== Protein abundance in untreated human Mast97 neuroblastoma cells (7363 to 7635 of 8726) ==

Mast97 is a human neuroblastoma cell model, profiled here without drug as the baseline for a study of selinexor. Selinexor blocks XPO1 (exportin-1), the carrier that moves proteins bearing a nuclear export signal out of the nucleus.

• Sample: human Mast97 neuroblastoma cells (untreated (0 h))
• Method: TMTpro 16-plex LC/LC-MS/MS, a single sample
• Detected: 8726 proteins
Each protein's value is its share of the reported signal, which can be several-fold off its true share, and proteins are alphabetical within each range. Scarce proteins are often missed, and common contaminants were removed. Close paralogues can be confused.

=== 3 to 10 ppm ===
{"gene": "A0A384NQ31", "protein": "Epididymis secretory sperm binding protein"}
{"gene": "AADAT", "protein": "Kynurenine/alpha-aminoadipate aminotransferase, mitochondrial"}
{"gene": "AASS", "protein": "Alpha-aminoadipic semialdehyde synthase, mitochondrial"}
{"gene": "ABHD14B", "protein": "Putative protein-lysine deacylase ABHD14B"}
{"gene": "ABHD6", "protein": "Monoacylglycerol lipase ABHD6"}
{"gene": "ACAD8", "protein": "Isobutyryl-CoA dehydrogenase, mitochondrial"}
{"gene": "ACADS", "protein": "Short-chain specific acyl-CoA dehydrogenase, mitochondrial"}
{"gene": "ACE", "protein": "Angiotensin-converting enzyme"}
{"gene": "ACSS1", "protein": "Acetyl-coenzyme A synthetase 2-like, mitochondrial"}
{"gene": "AEBP1", "protein": "Adipocyte enhancer-binding protein 1"}
{"gene": "AGPAT2", "protein": "1-acyl-sn-glycerol-3-phosphate acyltransferase beta"}
{"gene": "AKIRIN2", "protein": "Akirin-2"}
{"gene": "ALKBH8", "protein": "tRNA (carboxymethyluridine(34)-5-O)-methyltransferase ALKBH8"}
{"gene": "ANAPC4", "protein": "Anaphase-promoting complex subunit 4"}
{"gene": "ANGPTL2", "protein": "Angiopoietin-related protein 2"}
{"gene": "ANKRD13B", "protein": "Ankyrin repeat domain-containing protein 13B"}
{"gene": "APBA3", "protein": "Amyloid-beta A4 precursor protein-binding family A member 3"}
{"gene": "ARHGAP19", "protein": "Rho GTPase-activating protein 19"}
{"gene": "ARHGAP31", "protein": "Rho GTPase-activating protein 31"}
{"gene": "ARHGEF37", "protein": "Rho guanine nucleotide exchange factor 37"}
{"gene": "ARL15", "protein": "ADP-ribosylation factor-like protein 15"}
{"gene": "ARL16", "protein": "ADP-ribosylation factor-like protein 16"}
{"gene": "ARMC5", "protein": "Armadillo repeat-containing protein 5"}
{"gene": "ARMC9", "protein": "LisH domain-containing protein ARMC9"}
{"gene": "ATN1", "protein": "Atrophin-1"}
{"gene": "ATP13A3", "protein": "Cation-transporting ATPase"}
{"gene": "ATRNL1", "protein": "Attractin-like protein 1"}
{"gene": "ATXN7L3", "protein": "Ataxin-7-like protein 3"}
{"gene": "B3GNT2", "protein": "N-acetyllactosaminide beta-1,3-N-acetylglucosaminyltransferase 2"}
{"gene": "B3KPV9", "protein": "Brain-specific angiogenesis inhibitor 1-associated protein 2"}
{"gene": "B4DH18", "protein": "VPS35 endosomal protein sorting factor-like"}
{"gene": "B7Z1X7", "protein": "cDNA FLJ59017"}
{"gene": "B7Z2G3", "protein": "cDNA FLJ53317, highly similar to Band 4.1-like protein 3"}
{"gene": "BBS9", "protein": "Protein PTHB1"}
{"gene": "BIRC5", "protein": "Baculoviral IAP repeat-containing protein 5"}
{"gene": "BMP7", "protein": "Bone morphogenetic protein 7"}
{"gene": "BTBD7", "protein": "BTB/POZ domain-containing protein 7"}
{"gene": "BTN3A1", "protein": "Butyrophilin subfamily 3 member A1"}
{"gene": "BUD31", "protein": "Protein BUD31 homolog"}
{"gene": "C1D", "protein": "Nuclear nucleic acid-binding protein C1D"}
{"gene": "C2orf72", "protein": "Uncharacterized protein C2orf72"}
{"gene": "C6orf132", "protein": "Uncharacterized protein C6orf132"}
{"gene": "CACNA1B", "protein": "Voltage-dependent N-type calcium channel subunit alpha-1B"}
{"gene": "CALB1", "protein": "Calbindin"}
{"gene": "CCDC71", "protein": "Coiled-coil domain-containing protein 71"}
{"gene": "CCSER2", "protein": "Serine-rich coiled-coil domain-containing protein 2"}
{"gene": "CDAN1", "protein": "Codanin-1"}
{"gene": "CDK4", "protein": "Cyclin-dependent kinase 4"}
{"gene": "CDYL2", "protein": "Chromodomain Y-like protein 2"}
{"gene": "CELF5", "protein": "CUGBP Elav-like family member 5"}
{"gene": "CLN5", "protein": "Ceroid-lipofuscinosis neuronal protein 5"}
{"gene": "CLN6", "protein": "Ceroid-lipofuscinosis neuronal protein 6"}
{"gene": "CLSTN1", "protein": "Calsyntenin-1"}
{"gene": "CLYBL", "protein": "Citramalyl-CoA lyase, mitochondrial"}
{"gene": "COL4A2", "protein": "Collagen alpha-2(IV) chain"}
{"gene": "CPNE4", "protein": "Copine-4"}
{"gene": "CRELD2", "protein": "Protein disulfide isomerase CRELD2"}
{"gene": "CROCC2", "protein": "Ciliary rootlet coiled-coil protein 2"}
{"gene": "CSPP1", "protein": "Centrosome and spindle pole-associated protein 1"}
{"gene": "CTAGE1", "protein": "cTAGE family member 2"}
{"gene": "CTF1", "protein": "Cardiotrophin-1"}
{"gene": "DAGLB", "protein": "Diacylglycerol lipase-beta"}
{"gene": "DAPK3", "protein": "Death-associated protein kinase 3"}
{"gene": "DCAF15", "protein": "DDB1- and CUL4-associated factor 15"}
{"gene": "DDR1", "protein": "Epithelial discoidin domain-containing receptor 1"}
{"gene": "DERL1", "protein": "Derlin-1"}
{"gene": "DERPC", "protein": "Decreased expression in renal and prostate cancer protein"}
{"gene": "DHRS1", "protein": "Dehydrogenase/reductase SDR family member 1"}
{"gene": "DNAJC14", "protein": "DnaJ homolog subfamily C member 14"}
{"gene": "DNAL1", "protein": "Dynein axonemal light chain 1"}
{"gene": "DNLZ", "protein": "DNL-type zinc finger protein"}
{"gene": "DPP8", "protein": "Dipeptidyl peptidase 8"}
{"gene": "DPYD", "protein": "Dihydropyrimidine dehydrogenase [NADP(+)]"}
{"gene": "DSP", "protein": "Desmoplakin"}
{"gene": "DUSP3", "protein": "Dual specificity protein phosphatase 3"}
{"gene": "E5RI56", "protein": "Skp1_POZ domain-containing protein"}
{"gene": "EFCAB7", "protein": "EF-hand calcium-binding domain-containing protein 7"}
{"gene": "EFR3B", "protein": "Protein EFR3 homolog B"}
{"gene": "EGFR", "protein": "Epidermal growth factor receptor"}
{"gene": "ELAPOR2", "protein": "Endosome/lysosome-associated apoptosis and autophagy regulator family member 2"}
{"gene": "EPHA7", "protein": "Ephrin type-A receptor 7"}
{"gene": "ERCC8", "protein": "DNA excision repair protein ERCC-8"}
{"gene": "ESRRG", "protein": "Estrogen-related receptor gamma"}
{"gene": "FAM111B", "protein": "Serine protease FAM111B"}
{"gene": "FAM131B", "protein": "Protein FAM131B"}
{"gene": "FAM185A", "protein": "Protein FAM185A"}
{"gene": "FAM221A", "protein": "Protein FAM221A"}
{"gene": "FAM8A1", "protein": "Protein FAM8A1"}
{"gene": "FANCC", "protein": "Fanconi anemia group C protein"}
{"gene": "FBXO28", "protein": "F-box only protein 28"}
{"gene": "FBXO45", "protein": "F-box/SPRY domain-containing protein 1"}
{"gene": "FBXW7", "protein": "F-box/WD repeat-containing protein 7"}
{"gene": "FKBP9P1", "protein": "Putative FK506-binding protein 9-like protein"}
{"gene": "FLYWCH1", "protein": "FLYWCH-type zinc finger-containing protein 1"}
{"gene": "GALNT11", "protein": "Polypeptide N-acetylgalactosaminyltransferase 11"}
{"gene": "GPR179", "protein": "Probable G-protein coupled receptor 179"}
{"gene": "GREB1", "protein": "Protein GREB1"}
{"gene": "GTF2IRD2", "protein": "General transcription factor II-I repeat domain-containing protein 2A"}
{"gene": "HAGHL", "protein": "Hydroxyacylglutathione hydrolase-like protein"}
{"gene": "HCN3", "protein": "Potassium/sodium hyperpolarization-activated cyclic nucleotide-gated channel 3"}
{"gene": "HEXD", "protein": "Hexosaminidase D"}
{"gene": "HOXD10", "protein": "Homeobox protein Hox-D10"}
{"gene": "HPSE", "protein": "Heparanase"}
{"gene": "HUS1", "protein": "Checkpoint protein HUS1"}
{"gene": "INO80D", "protein": "INO80 complex subunit D"}
{"gene": "INPP5B", "protein": "Type II inositol 1,4,5-trisphosphate 5-phosphatase"}
{"gene": "INPP5E", "protein": "Phosphatidylinositol polyphosphate 5-phosphatase type IV"}
{"gene": "INSM2", "protein": "Insulinoma-associated protein 2"}
{"gene": "ITM2C", "protein": "Integral membrane protein 2C"}
{"gene": "JADE3", "protein": "Protein Jade-3"}
{"gene": "KBTBD8", "protein": "Kelch repeat and BTB domain-containing protein 8"}
{"gene": "KCNAB2", "protein": "Voltage-gated potassium channel subunit beta-2"}
{"gene": "KCNK10", "protein": "Potassium channel subfamily K member 10"}
{"gene": "KDM4C", "protein": "Lysine-specific demethylase 4C"}
{"gene": "KLHL11", "protein": "Kelch-like protein 11"}
{"gene": "KMT5B", "protein": "Histone-lysine N-methyltransferase KMT5B"}
{"gene": "KRT19", "protein": "Keratin, type I cytoskeletal 19"}
{"gene": "L3MBTL2", "protein": "Lethal(3)malignant brain tumor-like protein 2"}
{"gene": "LAMA5", "protein": "Laminin subunit alpha-5"}
{"gene": "LGMN", "protein": "Legumain"}
{"gene": "LIMD1", "protein": "LIM domain-containing protein 1"}
{"gene": "LLGL2", "protein": "LLGL scribble cell polarity complex component 2"}
{"gene": "LMCD1", "protein": "LIM and cysteine-rich domains protein 1"}
{"gene": "LOC401327", "protein": "Similar to sequence-specific single-stranded-DNA-binding protein"}
{"gene": "LRRC75A", "protein": "Leucine-rich repeat-containing protein 75A"}
{"gene": "LRRC8C", "protein": "Volume-regulated anion channel subunit LRRC8C"}
{"gene": "LRRTM1", "protein": "Leucine-rich repeat transmembrane neuronal protein 1"}
{"gene": "LRRTM2", "protein": "Leucine-rich repeat transmembrane neuronal protein 2"}
{"gene": "MAML1", "protein": "Mastermind-like protein 1"}
{"gene": "MAN2C1", "protein": "Alpha-mannosidase 2C1"}
{"gene": "MAP2K5", "protein": "Dual specificity mitogen-activated protein kinase kinase 5"}
{"gene": "MAP3K11", "protein": "Mitogen-activated protein kinase kinase kinase 11"}
{"gene": "MDM4", "protein": "Protein Mdm4"}
{"gene": "MED9", "protein": "Mediator of RNA polymerase II transcription subunit 9"}
{"gene": "METTL21A", "protein": "Protein N-lysine methyltransferase METTL21A"}
{"gene": "MFHAS1", "protein": "Malignant fibrous histiocytoma-amplified sequence 1"}
{"gene": "MFSD6", "protein": "Major facilitator superfamily domain-containing protein 6"}
{"gene": "MID1", "protein": "E3 ubiquitin-protein ligase Midline-1"}
{"gene": "MIDN", "protein": "Midnolin"}
{"gene": "MINDY1", "protein": "Ubiquitin carboxyl-terminal hydrolase MINDY-1"}
{"gene": "MPHOSPH9", "protein": "M-phase phosphoprotein 9"}
{"gene": "MPND", "protein": "MPN domain-containing protein"}
{"gene": "MPP1", "protein": "55 kDa erythrocyte membrane protein"}
{"gene": "MTSS2", "protein": "Protein MTSS 2"}
{"gene": "MUS81", "protein": "Structure-specific endonuclease subunit MUS81"}
{"gene": "MYH7", "protein": "Myosin-7"}
{"gene": "MYNN", "protein": "Myoneurin"}
{"gene": "NCKIPSD", "protein": "NCK-interacting protein with SH3 domain"}
{"gene": "NDUFB1", "protein": "NADH dehydrogenase [ubiquinone] 1 beta subcomplex subunit 1"}
{"gene": "NEDD9", "protein": "Enhancer of filamentation 1"}
{"gene": "NKAP", "protein": "NF-kappa-B-activating protein"}
{"gene": "NPTX2", "protein": "Neuronal pentraxin-2"}
{"gene": "NQO1", "protein": "NAD(P)H dehydrogenase [quinone] 1"}
{"gene": "NR3C1", "protein": "Glucocorticoid receptor"}
{"gene": "NUDT8", "protein": "Mitochondrial coenzyme A diphosphatase NUDT8"}
{"gene": "NYAP1", "protein": "Neuronal tyrosine-phosphorylated phosphoinositide-3-kinase adapter 1"}
{"gene": "OSBPL2", "protein": "Oxysterol-binding protein-related protein 2"}
{"gene": "PALB2", "protein": "Partner and localizer of BRCA2"}
{"gene": "PALMD", "protein": "Palmdelphin"}
{"gene": "PAN3", "protein": "PAN2-PAN3 deadenylation complex subunit PAN3"}
{"gene": "PCDH7", "protein": "Protocadherin-7"}
{"gene": "PCDHA5", "protein": "Protocadherin alpha-5"}
{"gene": "PECR", "protein": "Peroxisomal trans-2-enoyl-CoA reductase"}
{"gene": "PEG3", "protein": "Paternally-expressed gene 3 protein"}
{"gene": "PGS1", "protein": "CDP-diacylglycerol--glycerol-3-phosphate 3-phosphatidyltransferase, mitochondrial"}
{"gene": "PHC3", "protein": "Polyhomeotic-like protein 3"}
{"gene": "PIGT", "protein": "GPI-anchor transamidase component PIGT"}
{"gene": "PIP4P1", "protein": "Type 1 phosphatidylinositol 4,5-bisphosphate 4-phosphatase"}
{"gene": "PLD1", "protein": "Phospholipase D1"}
{"gene": "PLEKHD1", "protein": "Pleckstrin homology domain-containing family D member 1"}
{"gene": "PLIN2", "protein": "Perilipin-2"}
{"gene": "PON2", "protein": "Serum paraoxonase/arylesterase 2"}
{"gene": "PPP1R16A", "protein": "Protein phosphatase 1 regulatory subunit 16A"}
{"gene": "PSD2", "protein": "PH and SEC7 domain-containing protein 2"}
{"gene": "PTCD2", "protein": "Pentatricopeptide repeat-containing protein 2, mitochondrial"}
{"gene": "PTCH1", "protein": "Protein patched homolog 1"}
{"gene": "RAB11FIP5", "protein": "Rab11 family-interacting protein 5"}
{"gene": "RAB32", "protein": "Ras-related protein Rab-32"}
{"gene": "RAB3IP", "protein": "Rab-3A-interacting protein"}
{"gene": "RBPMS", "protein": "RNA-binding protein with multiple splicing"}
{"gene": "RCN3", "protein": "Reticulocalbin-3"}
{"gene": "REC8", "protein": "Meiotic recombination protein REC8 homolog"}
{"gene": "REPS2", "protein": "RalBP1-associated Eps domain-containing protein 2"}
{"gene": "RFX1", "protein": "MHC class II regulatory factor RFX1"}
{"gene": "RIC1", "protein": "Guanine nucleotide exchange factor subunit RIC1"}
{"gene": "RNASEL", "protein": "2-5A-dependent ribonuclease"}
{"gene": "RNF112", "protein": "RING finger protein 112"}
{"gene": "RNF14", "protein": "E3 ubiquitin-protein ligase RNF14"}
{"gene": "RNF167_4843926_394aa", "protein": ""}
{"gene": "RPGR", "protein": "X-linked retinitis pigmentosa GTPase regulator"}
{"gene": "RPH3A", "protein": "Rabphilin-3A"}
{"gene": "RPP25", "protein": "Ribonuclease P protein subunit p25"}
{"gene": "RTL8A", "protein": "Retrotransposon Gag-like protein 8A"}
{"gene": "RTN4R", "protein": "Reticulon-4 receptor"}
{"gene": "RTN4RL2", "protein": "Reticulon-4 receptor-like 2"}
{"gene": "RUNDC1", "protein": "RUN domain-containing protein 1"}
{"gene": "RYBP", "protein": "RING1 and YY1-binding protein"}
{"gene": "SCFD2", "protein": "Sec1 family domain-containing protein 2"}
{"gene": "SEMA6D", "protein": "Semaphorin-6D"}
{"gene": "SENP3", "protein": "Sentrin-specific protease 3"}
{"gene": "SLC20A1", "protein": "Sodium-dependent phosphate transporter 1"}
{"gene": "SLC35E1", "protein": "Solute carrier family 35 member E1"}
{"gene": "SLC39A7", "protein": "Zinc transporter SLC39A7"}
{"gene": "SLF2", "protein": "SMC5-SMC6 complex localization factor protein 2"}
{"gene": "SLITRK6", "protein": "SLIT and NTRK-like protein 6"}
{"gene": "SLX4", "protein": "Structure-specific endonuclease subunit SLX4"}
{"gene": "SNRNP35", "protein": "U11/U12 small nuclear ribonucleoprotein 35 kDa protein"}
{"gene": "SNRNP48", "protein": "U11/U12 small nuclear ribonucleoprotein 48 kDa protein"}
{"gene": "SNX16", "protein": "Sorting nexin-16"}
{"gene": "SOX4", "protein": "Transcription factor SOX-4"}
{"gene": "SP3", "protein": "Transcription factor Sp3"}
{"gene": "SPHKAP", "protein": "A-kinase anchor protein SPHKAP"}
{"gene": "SPOP", "protein": "Speckle-type POZ protein"}
{"gene": "SQSTM1", "protein": "Sequestosome-1"}
{"gene": "STARD7", "protein": "StAR-related lipid transfer protein 7, mitochondrial"}
{"gene": "STX4", "protein": "Syntaxin-4"}
{"gene": "SUFU", "protein": "Suppressor of fused homolog"}
{"gene": "TBC1D12", "protein": "TBC1 domain family member 12"}
{"gene": "TCAIM", "protein": "T-cell activation inhibitor, mitochondrial"}
{"gene": "TCEAL1", "protein": "Transcription elongation factor A protein-like 1"}
{"gene": "TIGD1", "protein": "Tigger transposable element-derived protein 1"}
{"gene": "TIGD3", "protein": "Tigger transposable element-derived protein 3"}
{"gene": "TIGD5", "protein": "Tigger transposable element-derived protein 5"}
{"gene": "TIMM23", "protein": "Mitochondrial import inner membrane translocase subunit Tim23"}
{"gene": "TMCC3", "protein": "Transmembrane and coiled-coil domain protein 3"}
{"gene": "TMCO3", "protein": "Transmembrane and coiled-coil domain-containing protein 3"}
{"gene": "TMEM104", "protein": "Transmembrane protein 104"}
{"gene": "TMEM132A", "protein": "Transmembrane protein 132A"}
{"gene": "TMEM198", "protein": "Transmembrane protein 198"}
{"gene": "TMEM68", "protein": "DGAT1/2-independent enzyme synthesizing storage lipids"}
{"gene": "TNS3", "protein": "Tensin-3"}
{"gene": "TOMM40L", "protein": "Mitochondrial import receptor subunit TOM40B"}
{"gene": "TRERF1", "protein": "Transcriptional-regulating factor 1"}
{"gene": "TROAP", "protein": "Tastin"}
{"gene": "TRPC4", "protein": "Short transient receptor potential channel 4"}
{"gene": "TST", "protein": "Thiosulfate sulfurtransferase"}
{"gene": "TTLL4", "protein": "Tubulin monoglutamylase TTLL4"}
{"gene": "TULP4", "protein": "Tubby-related protein 4"}
{"gene": "TXNIP", "protein": "Thioredoxin-interacting protein"}
{"gene": "TYW1B", "protein": "S-adenosyl-L-methionine-dependent tRNA 4-demethylwyosine synthase TYW1B"}
{"gene": "UBL7", "protein": "Ubiquitin-like protein 7"}
{"gene": "UPF3A", "protein": "Regulator of nonsense transcripts 3A"}
{"gene": "UXS1", "protein": "UDP-glucuronic acid decarboxylase 1"}
{"gene": "VKORC1L1", "protein": "Vitamin-K-epoxide reductase (warfarin-sensitive)"}
{"gene": "VPS28", "protein": "Vacuolar protein sorting-associated protein 28 homolog"}
{"gene": "VPS54", "protein": "Vacuolar protein sorting-associated protein 54"}
{"gene": "VTI1B", "protein": "Vesicle transport through interaction with t-SNAREs homolog 1B"}
{"gene": "WDR53", "protein": "WD repeat-containing protein 53"}
{"gene": "YIF1B", "protein": "Protein YIF1B"}
{"gene": "ZBTB14", "protein": "Zinc finger and BTB domain-containing protein 14"}
{"gene": "ZBTB24", "protein": "Zinc finger and BTB domain-containing protein 24"}
{"gene": "ZDHHC20", "protein": "Palmitoyltransferase ZDHHC20"}
{"gene": "ZFPM1", "protein": "Zinc finger protein ZFPM1"}
{"gene": "ZFTA", "protein": "Zinc finger translocation-associated protein"}
{"gene": "ZFX", "protein": "Zinc finger X-chromosomal protein"}
{"gene": "ZFYVE27", "protein": "Protrudin"}
{"gene": "ZMAT3", "protein": "Zinc finger matrin-type protein 3"}
{"gene": "ZMAT5", "protein": "Zinc finger matrin-type protein 5"}
{"gene": "ZMYM6", "protein": "Zinc finger MYM-type protein 6"}
{"gene": "ZNF121", "protein": "Zinc finger protein 121"}
{"gene": "ZNF275", "protein": "Zinc finger protein 275"}
{"gene": "ZNF33A", "protein": "Zinc finger protein 33A"}
{"gene": "ZNF354C", "protein": "Zinc finger protein 354C"}
{"gene": "ZNF407", "protein": "Zinc finger protein 407"}
{"gene": "ZNF557", "protein": "Zinc finger protein 557"}
{"gene": "ZNF569", "protein": "Zinc finger protein 569"}
{"gene": "ZNF616", "protein": "Zinc finger protein 616"}
{"gene": "ZNF746", "protein": "Zinc finger protein 746"}
{"gene": "ZNF768", "protein": "Zinc finger protein 768"}
{"gene": "ZNF845", "protein": "Zinc finger protein 845"}
{"gene": "ZNF865", "protein": "Zinc finger protein 865"}
{"gene": "ZNG1B", "protein": "Zinc-regulated GTPase metalloprotein activator 1B"}
{"gene": "ZNHIT2", "protein": "Zinc finger HIT domain-containing protein 2"}